**Daphnia magna APZ42_015353 Uncharacterized protein**

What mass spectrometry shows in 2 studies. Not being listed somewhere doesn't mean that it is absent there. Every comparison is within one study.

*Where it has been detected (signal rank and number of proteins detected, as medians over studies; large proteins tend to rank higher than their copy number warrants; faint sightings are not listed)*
whole body  rank 1200 of 4400 (1 study)
whole organism  rank 1400 of 2300 (1 study)
gut  rank 2100 of 5000 (1 study)